# Papss2 – 3'-phosphoadenosine 5'-phosphosulfate synthase 2 in Rattus norvegicus

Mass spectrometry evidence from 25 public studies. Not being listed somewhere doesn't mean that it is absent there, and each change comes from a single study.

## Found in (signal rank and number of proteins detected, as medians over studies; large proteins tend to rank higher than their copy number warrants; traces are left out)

- RCS cells | no. 25 of 3400 (1 study)
- liver | no. 520 of 3500 (8 studies, middle half 330 to 590)
- submandibular gland | no. 1000 of 4700 (1 study)
- prostate | no. 1500 of 3900 (1 study)
- kidney | no. 2200 of 7300 (3 studies, 1900 to 2400)
- colon | no. 1200 of 1800 (1 study)
- urine | no. 1300 of 1900 (1 study)
- bone marrow mesenchymal stromal cells | no. 2600 of 7300 (1 study)
- INS-1E cells | no. 3100 of 10000 (1 study)
- kidney tubules | no. 2400 of 5900 (1 study)
- R28 cells | no. 2800 of 4200 (1 study)
- neurointermediate lobe of pituitary | no. 3900 of 7300 (2 studies, 3500 to 4200)
- testis | no. 3700 of 5600 (1 study)
- hippocampus | no. 4800 of 8500 (2 studies, 4100 to 5400)

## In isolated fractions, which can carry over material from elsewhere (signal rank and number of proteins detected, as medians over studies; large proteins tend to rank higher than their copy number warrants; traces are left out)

- INS-1E cells, cytoplasm | no. 1300 of 6800 (1 study)

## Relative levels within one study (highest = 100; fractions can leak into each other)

- kidney 100, testis 41, lung 32
- microvascular fragment spheroids 100, tumor cell spheroids 60, angiotumoroids 44
- fractions of INS-1E cells: cytoplasm 100, whole 27, nucleus 2, membranes 1

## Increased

- neonatal rat ventricular myocytes in culture | Tbx18 transduction vs GFP transduction | 1.6x (n=5)

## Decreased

- angiotumoroids of primary rat breast tumor cells co-cultured with adipose-derived microvascular fragments in low-attachment culture vs spheroids of rat adipose-derived microvascular fragments grown in low-attachment culture | angiotumoroid (tumor cells plus microvascular fragments) vs microvascular fragment spheroid | 2.2x (n=4)
- rat INS-1E insulinoma cells | thapsigargin 200 nM (24 h) vs untreated | 1.5x (n=2)

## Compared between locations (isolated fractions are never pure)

- Rattus norvegicus INS-1E cells | cytoplasm vs total lysate | 2.5x higher (n=3)
- Rattus norvegicus INS-1E cells | membrane fraction vs total lysate | 25x lower (n=3)
- Rattus norvegicus INS-1E cells | nucleus vs total lysate | 18x lower (n=3)
- Rattus norvegicus | kidney vs liver | 6.4x lower (n=3)
- Rattus norvegicus | tubules vs glomeruli, after ex vivo perifusion | 5.5x higher (n=3)
- Rattus norvegicus | lung vs kidney | 3.3x lower (n=4)
- Rattus norvegicus | testis vs kidney | 2.3x lower (n=4)
- Rattus norvegicus | testis vs liver | quantified only in liver (n=3)